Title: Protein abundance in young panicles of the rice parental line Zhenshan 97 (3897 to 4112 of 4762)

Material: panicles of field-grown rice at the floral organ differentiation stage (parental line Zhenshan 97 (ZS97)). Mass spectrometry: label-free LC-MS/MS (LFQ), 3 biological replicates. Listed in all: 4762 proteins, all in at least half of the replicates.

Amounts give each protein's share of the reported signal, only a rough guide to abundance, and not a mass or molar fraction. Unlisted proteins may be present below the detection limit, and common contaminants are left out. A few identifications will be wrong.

OsMH_12T0371900.2 (mediator of RNA polymerase II transcription subunit 17): 13 ppm; OsMH_05T0020200.1 (probable glucuronosyltransferase Os05g0123100): 13 ppm; OsMH_07T0426400.1 (putative MYST-like histone acetyltransferase 1 isoform X1): 13 ppm; OsMH_08T0008200.2 (survival of motor neuron-related-splicing factor 30 isoform X1): 13 ppm, detected in 2 of 3; OsMH_06T0479700.1 (protein FMP32, mitochondrial): 13 ppm; OsMH_06T0420600.2 (phospholipase D Z): 13 ppm; OsMH_06T0486300.1 (protein FREE1 isoform X2): 13 ppm; OsMH_09T0273700.1 (mediator of RNA polymerase II transcription subunit 20a isoform X2): 13 ppm; OsMH_10T0199500.1 (probable protein phosphatase 2C 71): 13 ppm; OsMH_01T0360300.1 (vesicle transport v-SNARE 13): 13 ppm; OsMH_03T0306000.1 (probable esterase D14L): 13 ppm; OsMH_10T0327700.4 (electron transfer flavoprotein-ubiquinone oxidoreductase, mitochondrial): 13 ppm; OsMH_02T0552600.1 (protein CYPRO4): 13 ppm; OsMH_03T0105000.1 (sprT-like domain-containing protein Spartan isoform X1): 13 ppm; OsMH_03T0614800.3 (actin-related protein 2/3 complex subunit 4): 13 ppm; OsMH_03T0597800.4 (DEAD-box ATP-dependent RNA helicase 3, chloroplastic isoform X1): 13 ppm.
OsMH_06T0354700.1 (serine/threonine-protein phosphatase PP2A-1 catalytic subunit): 13 ppm; OsMH_02T0547100.4 (alpha-aminoadipic semialdehyde synthase): 13 ppm; OsMH_07T0189700.2 (zinc transporter 5 isoform X2): 13 ppm; OsMH_03T0461300.2 (glucan endo-1,3-beta-glucosidase 7): 13 ppm; OsMH_06T0181800.2 (transmembrane protein 245): 13 ppm; OsMH_08T0379900.3 (probable bifunctional riboflavin biosynthesis protein RIBA 1, chloroplastic): 13 ppm; OsMH_02T0492800.1 (KH domain-containing protein At5g56140 isoform X2): 13 ppm; OsMH_05T0462900.2 (probable protein phosphatase 2C 52): 13 ppm; OsMH_11T0044200.1 (probable purple acid phosphatase 20): 13 ppm; OsMH_03T0575400.3 (vacuolar protein sorting-associated protein 35B): 13 ppm; OsMH_02T0273600.1 (type II inositol polyphosphate 5-phosphatase 15): 13 ppm; OsMH_05T0255600.1 (protein trichome birefringence-like 28): 13 ppm; OsMH_08T0146100.1 (glutamyl-tRNA reductase-binding protein, chloroplastic): 13 ppm; OsMH_07T0405900.2 (pentatricopeptide repeat-containing protein PNM1, mitochondrial): 13 ppm, detected in 2 of 3; OsMH_05T0072000.1 (stress response protein NST1): 13 ppm, detected in 2 of 3; OsMH_02T0517600.1 (exocyst complex component SEC6 isoform X2): 13 ppm.
OsMH_02T0565700.2 (transcription factor SPATULA isoform X1): 13 ppm; OsMH_11T0335400.1 (protein WVD2-like 1): 13 ppm; OsMH_11T0226600.1 (short integuments 2, mitochondrial): 13 ppm; OsMH_03T0625800.1 (transcriptional corepressor LEUNIG_HOMOLOG): 13 ppm; OsMH_12T0086600.1 (glutathione S-transferase): 13 ppm; OsMH_02T0304600.2 (neurofilament heavy polypeptide): 13 ppm; OsMH_01T0093100.1 (protein BZR1 homolog 2): 13 ppm, detected in 2 of 3; OsMH_07T0389200.2 (NADH dehydrogenase [ubiquinone] iron-sulfur protein 4, mitochondrial): 13 ppm; OsMH_02T0580000.1 (acyl-CoA-binding domain-containing protein 4): 13 ppm; OsMH_01T0504200.1 (ribose-phosphate pyrophosphokinase 3, chloroplastic): 13 ppm; OsMH_07T0373500.2 (zinc finger CCCH domain-containing protein 50): 13 ppm; OsMH_03T0579400.4 (elongation factor P isoform X1): 13 ppm; OsMH_01T0626400.1 (amidophosphoribosyltransferase, chloroplastic): 13 ppm; OsMH_02T0519300.1 (random slug protein 5): 13 ppm; OsMH_02T0342900.1 (protein disulfide isomerase-like 5-3): 13 ppm, detected in 2 of 3; OsMH_01T0544500.2 (dymeclin): 13 ppm.
OsMH_04T0534700.1 (zinc finger CCCH domain-containing protein 32): 13 ppm; OsMH_06T0479400.1 (probable methyltransferase PMT24 isoform X2): 13 ppm; OsMH_04T0430400.1 (U4/U6 small nuclear ribonucleoprotein Prp31 isoform X1): 13 ppm; OsMH_12T0359400.1 (plant cysteine oxidase 2): 13 ppm; OsMH_03T0595000.1 (hemK methyltransferase family member 2): 13 ppm; OsMH_04T0407000.1 (UPF0426 protein At1g28150, chloroplastic isoform X2): 13 ppm; OsMH_02T0587000.3 (protein argonaute 1C): 13 ppm; OsMH_07T0043100.1 (187-kDa microtubule-associated protein AIR9 isoform X2): 13 ppm; OsMH_03T0460700.2 (DEAD-box ATP-dependent RNA helicase 10 isoform X2): 13 ppm; OsMH_03T0539900.1 (mitotic checkpoint protein BUB3.3): 13 ppm; OsMH_04T0478900.5 (galacturonokinase): 13 ppm; OsMH_02T0565400.3 (AP-1 complex subunit gamma-2 isoform X1): 13 ppm; OsMH_03T0139400.1 (protein FAR1-RELATED SEQUENCE 6): 13 ppm; OsMH_09T0295200.1 (AT-hook motif nuclear-localized protein 17-like): 13 ppm; OsMH_08T0197700.3 (protein SMG7 isoform X2): 13 ppm; OsMH_04T0480900.1 (methionine aminopeptidase 1B, chloroplastic): 13 ppm.
OsMH_02T0377400.1 (alkaline phosphatase D): 13 ppm; OsMH_07T0476900.2 (probable protein phosphatase 2C 33): 13 ppm; OsMH_09T0078100.1 (phosphoglycolate phosphatase 2): 13 ppm; OsMH_01T0491000.2 (phospholipase A1-II 5): 12 ppm; OsMH_01T0372600.1 (protein indeterminate-domain 7): 12 ppm; OsMH_05T0100800.1 (mannosyl-oligosaccharide 1,2-alpha-mannosidase MNS3): 12 ppm; OsMH_08T0343300.1 (calcineurin subunit B-like): 12 ppm; OsMH_04T0068900.1 (pullulanase 1, chloroplastic): 12 ppm; OsMH_04T0527300.1 (zinc finger CCCH domain-containing protein 30): 12 ppm; OsMH_03T0424000.1 (exocyst complex component SEC3A): 12 ppm; OsMH_01T0383400.1 (probable receptor-like protein kinase At5g15080): 12 ppm; OsMH_08T0408300.1 (squamosa promoter-binding-like protein 15): 12 ppm; OsMH_04T0394500.1 (BRCA1-associated RING domain protein 1 isoform X1): 12 ppm; OsMH_04T0323700.4 (protein SET DOMAIN GROUP 41 isoform X1): 12 ppm, detected in 2 of 3; OsMH_01T0408200.1 (pentatricopeptide repeat-containing protein At3g54980, mitochondrial): 12 ppm; OsMH_04T0557300.1 (ABC transporter G family member 11 isoform X2): 12 ppm.
OsMH_07T0441600.1 (pre-mRNA-splicing factor SYF1): 12 ppm; OsMH_05T0022200.3 (E3 SUMO-protein ligase SIZ1 isoform X3): 12 ppm; OsMH_04T0474400.2: 12 ppm; OsMH_03T0037000.3 (PHD finger protein ING1 isoform X2): 12 ppm; OsMH_09T0342300.1 (ATPase ASNA1 homolog): 12 ppm; OsMH_02T0122600.1 (protein phosphatase 1 regulatory subunit pprA): 12 ppm; OsMH_04T0337900.1 (PHD finger protein ALFIN-LIKE 4): 12 ppm; OsMH_04T0311000.1 (histone deacetylase 9): 12 ppm; OsMH_01T0685900.1 (probable inactive purple acid phosphatase 16): 12 ppm; OsMH_07T0262000.3 (tetratricopeptide repeat protein 27 homolog isoform X1): 12 ppm; OsMH_01T0020400.2 (beta-glucuronosyltransferase GlcAT14A): 12 ppm; OsMH_01T0605500.2 (ultraviolet-B receptor UVR8 isoform X1): 12 ppm; OsMH_03T0110300.1 (metal tolerance protein 4): 12 ppm; OsMH_03T0183000.4 (universal stress protein A-like protein isoform X2): 12 ppm; OsMH_07T0439600.1 (gamma carbonic anhydrase 2, mitochondrial): 12 ppm; OsMH_08T0025300.1 (probable UDP-arabinose 4-epimerase 3): 12 ppm.
OsMH_04T0348500.1 (LOW QUALITY PROTEIN: uncharacterized oxidoreductase SSP0419): 12 ppm; OsMH_03T0144900.2 (importin-4 isoform X1): 12 ppm; OsMH_01T0445100.1 (protein trichome birefringence-like 19): 12 ppm; OsMH_09T0352600.1 (putative ER lumen protein-retaining receptor C28H8.4): 12 ppm; OsMH_10T0233100.1 (cytochrome P450 78A11): 12 ppm; OsMH_02T0528300.1 (TIMELESS-interacting protein): 12 ppm; OsMH_03T0000800.3 (protein UBASH3A homolog): 12 ppm; OsMH_02T0069200.2 (serine/threonine-protein kinase HT1): 12 ppm; OsMH_09T0292600.1 (tuliposide A-converting enzyme 1, chloroplastic isoform X1): 12 ppm, detected in 2 of 3; OsMH_04T0347200.1 (lipoyl synthase, mitochondrial): 12 ppm; OsMH_08T0000600.1 (B3 domain-containing protein IDEF1 isoform X1): 12 ppm; OsMH_04T0535600.1 (peroxisome biogenesis protein 22): 12 ppm; OsMH_11T0008800.1 (RNA-directed DNA methylation 4): 12 ppm; OsMH_08T0361800.1 (cytokinin dehydrogenase 11): 12 ppm; OsMH_07T0309500.8 (protein CHROMATIN REMODELING 4): 12 ppm; OsMH_06T0481000.1 (novel plant SNARE 11): 12 ppm.
OsMH_03T0041700.3 (putative transporter arsB isoform X1): 12 ppm; OsMH_03T0104900.1 (DEAD-box ATP-dependent RNA helicase 47B): 12 ppm; OsMH_06T0382200.1 (calcium-binding mitochondrial carrier protein SCaMC-1): 12 ppm; OsMH_03T0184100.1 (bifunctional TENA2 protein): 12 ppm; OsMH_10T0034500.2 (uncharacterized GTP-binding protein At5g64813 isoform X2): 12 ppm; OsMH_03T0210300.1 (sucrose synthase 4): 12 ppm; OsMH_05T0382000.1 (zinc finger protein 830): 12 ppm; OsMH_07T0441400.1 (ATP synthase mitochondrial F1 complex assembly factor 2): 12 ppm; OsMH_12T0150200.1 (protein RETICULATA-RELATED 1, chloroplastic): 12 ppm; OsMH_02T0490300.6 (protein MEI2-like 2 isoform X2): 12 ppm; OsMH_02T0111900.1 (putative GPI-anchor transamidase): 12 ppm; OsMH_03T0285400.1 (PI-PLC X domain-containing protein At5g67130 isoform X4): 12 ppm; OsMH_07T0458500.1 (potassium transporter 7 isoform X2): 12 ppm; OsMH_03T0061400.1 (nuclear pore complex protein NUP96): 12 ppm; OsMH_03T0603500.1 (serine/threonine-protein phosphatase BSL1): 12 ppm; OsMH_02T0071400.5 (calcium-transporting ATPase 8, plasma membrane-type): 12 ppm.
OsMH_03T0053600.1 (3-ketoacyl-CoA synthase 11): 12 ppm, detected in 2 of 3; OsMH_02T0381200.1 (actin-related protein 3 isoform X2): 12 ppm; OsMH_01T0017300.1 (DExH-box ATP-dependent RNA helicase DExH3): 12 ppm; OsMH_01T0418800.2 (probable protein ABIL1): 12 ppm; OsMH_11T0322300.1 (probable protein S-acyltransferase 23): 11 ppm; OsMH_11T0070600.3 (aspartic proteinase Asp1-like): 11 ppm; OsMH_08T0395000.3 (peroxisome biogenesis protein 5 isoform X3): 11 ppm; OsMH_03T0150900.5 (rootletin): 11 ppm; OsMH_07T0395900.1 (momilactone A synthase-like isoform X1): 11 ppm, detected in 2 of 3; OsMH_03T0598500.1 (50S ribosomal protein L18, chloroplastic): 11 ppm; OsMH_01T0002400.2 (probable inactive shikimate kinase like 1, chloroplastic): 11 ppm; OsMH_03T0507300.1 (SWI/SNF complex subunit SWI3D isoform X2): 11 ppm; OsMH_07T0295800.1 (spindle and kinetochore-associated protein 1 homolog): 11 ppm; OsMH_03T0177000.1 (uncharacterized mitochondrial carrier C8C9.12c): 11 ppm; OsMH_12T0281400.1 (protein RTF1 homolog): 11 ppm; OsMH_09T0104100.2 (mediator of RNA polymerase II transcription subunit 14 isoform X1): 11 ppm.
OsMH_04T0244500.2 (aspartic proteinase-like protein 2): 11 ppm; OsMH_03T0092800.1 (membrane-associated progesterone-binding protein 4): 11 ppm; OsMH_10T0243800.2 (ribosomal RNA small subunit methyltransferase I): 11 ppm; OsMH_12T0329700.2 (cytoplasmic tRNA 2-thiolation protein 2): 11 ppm; OsMH_04T0153400.1 (DNA-directed RNA polymerase III subunit RPC4): 11 ppm; OsMH_05T0356300.1 (protein GPR107): 11 ppm; OsMH_10T0236900.1 (protein HGH1 homolog): 11 ppm; OsMH_06T0227200.1 (ubiquitin-like-specific protease 1D isoform X2): 11 ppm; OsMH_11T0051300.1 (transcription factor VIP1): 11 ppm; OsMH_06T0440300.1 (peptidyl-prolyl cis-trans isomerase CYP59): 11 ppm; OsMH_12T0151800.1 (oxysterol-binding protein-related protein 1D isoform X1): 11 ppm; OsMH_04T0354400.1 (betaine aldehyde dehydrogenase 1): 11 ppm; OsMH_10T0059700.1 (glucan endo-1,3-beta-glucosidase 10): 11 ppm; OsMH_09T0353300.1 (E3 ubiquitin ligase BIG BROTHER-related): 11 ppm; OsMH_10T0199100.4 (scarecrow-like protein 21): 11 ppm; OsMH_09T0157400.1 (phosphoenolpyruvate carboxylase 2): 11 ppm.
OsMH_12T0324400.1 (GDP-Man:Man(3)GlcNAc(2)-PP-Dol alpha-1,2-mannosyltransferase): 11 ppm; OsMH_11T0100300.1 (calmodulin-interacting protein 111): 11 ppm; OsMH_12T0352800.1 (putative hydrolase C777.06c): 11 ppm; OsMH_04T0480600.1 (LOW QUALITY PROTEIN: protein strawberry notch): 11 ppm; OsMH_04T0069900.1 (mitochondrial inner membrane protease subunit 2): 11 ppm; OsMH_12T0153700.2 (E3 ubiquitin-protein ligase RGLG2 isoform X2): 11 ppm; OsMH_09T0331000.1 (squamosa promoter-binding-like protein 18 isoform X2): 11 ppm; OsMH_02T0378400.1 (protein NBR1 homolog isoform X1): 11 ppm; OsMH_03T0542300.3 (probable prolyl 4-hydroxylase 9): 11 ppm; OsMH_12T0060000.1 (CBS domain-containing protein CBSCBSPB3): 11 ppm; OsMH_02T0032000.3 (protein O-linked-mannose beta-1,4-N-acetylglucosaminyltransferase 2): 11 ppm; OsMH_02T0348700.1 (tubulin-folding cofactor C): 11 ppm; OsMH_11T0076400.6 (DNA topoisomerase 2-binding protein 1-A isoform X2): 11 ppm; OsMH_07T0177300.6 (protein MAK16 homolog A): 11 ppm; OsMH_09T0238700.1 (alpha,alpha-trehalose-phosphate synthase): 11 ppm; OsMH_06T0117400.1 (rac-like GTP-binding protein 4): 11 ppm.
OsMH_09T0331500.3 (transmembrane emp24 domain-containing protein p24beta2): 11 ppm; OsMH_02T0474600.1 (3-dehydrosphinganine reductase TSC10A): 11 ppm; OsMH_02T0020300.1 (cyclin-dependent kinase A-2 isoform X2): 11 ppm; OsMH_02T0447500.2 (dof zinc finger protein DOF4.6 isoform X1): 11 ppm; OsMH_03T0096300.1 (methionine--tRNA ligase, chloroplastic/mitochondrial): 11 ppm; OsMH_03T0195600.1 (ABSCISIC ACID-INSENSITIVE 5-like protein 2): 11 ppm; OsMH_01T0524700.1 (ras-related protein RIC2-like): 11 ppm; OsMH_07T0138400.1 (DIMBOA UDP-glucosyltransferase BX8): 11 ppm; OsMH_05T0461400.1 (calcium-dependent protein kinase 3): 11 ppm; OsMH_12T0057000.1 (protein FAM135B isoform X1): 11 ppm; OsMH_03T0292700.1 (acyl-[acyl-carrier-protein] desaturase 4, chloroplastic): 11 ppm; OsMH_02T0518400.1 (aspartic proteinase-like protein 1): 11 ppm; OsMH_05T0017400.1 (ABC transporter G family member 16): 11 ppm; OsMH_02T0287600.1 (serine/threonine-protein phosphatase 6 regulatory ankyrin repeat subunit B): 11 ppm; OsMH_07T0002300.2 (uncharacterized GPI-anchored protein At1g61900 isoform X2): 11 ppm; OsMH_06T0209000.4 (pyrophosphate--fructose 6-phosphate 1-phosphotransferase subunit alpha): 11 ppm.
OsMH_09T0130900.1 (myb family transcription factor APL): 11 ppm; OsMH_03T0027600.3 (expansin-like A1): 11 ppm; OsMH_03T0561800.6 (DNA-binding protein HEXBP): 11 ppm; OsMH_04T0517800.1 (endonuclease 2): 11 ppm; OsMH_01T0550600.1 (protein ULTRAPETALA 1): 11 ppm; OsMH_01T0599500.3 (coatomer subunit zeta-3): 11 ppm; OsMH_04T0496700.6 (homeobox-leucine zipper protein ROC2 isoform X1): 11 ppm; OsMH_12T0307700.1 (phosphoinositide phospholipase C 6): 11 ppm; OsMH_06T0024700.1 (nudix hydrolase 14, chloroplastic): 11 ppm; OsMH_04T0531000.1 (kinesin-like calmodulin-binding protein homolog): 11 ppm; OsMH_12T0373500.1 (sucrose transport protein SUT2): 10 ppm; OsMH_10T0314700.1 (AB hydrolase superfamily protein YfhM isoform X2): 10 ppm; OsMH_02T0195800.1 (OPA3-like protein): 10 ppm; OsMH_09T0255000.1 (cytochrome c oxidase copper chaperone 1): 10 ppm; OsMH_09T0129000.1 (ferrochelatase-1, chloroplastic): 10 ppm; OsMH_04T0217800.2 (dnaJ protein ERDJ2A): 10 ppm.
OsMH_07T0463000.1 (pectinesterase): 10 ppm, detected in 2 of 3; OsMH_06T0335200.1 (protein BZR1 homolog 3): 10 ppm, detected in 2 of 3; OsMH_03T0176100.1 (gamma-interferon-inducible lysosomal thiol reductase isoform X1): 10 ppm; OsMH_11T0062700.1 (transcription factor PCF3): 10 ppm; OsMH_11T0356900.1 (UBP1-associated protein 2A-like): 10 ppm; OsMH_03T0508000.1 (scarecrow-like protein 4): 10 ppm; OsMH_08T0451700.1 (putative kinase-like protein TMKL1): 10 ppm; OsMH_01T0669400.2 (LOW QUALITY PROTEIN: agamous-like MADS-box protein AGL14): 10 ppm.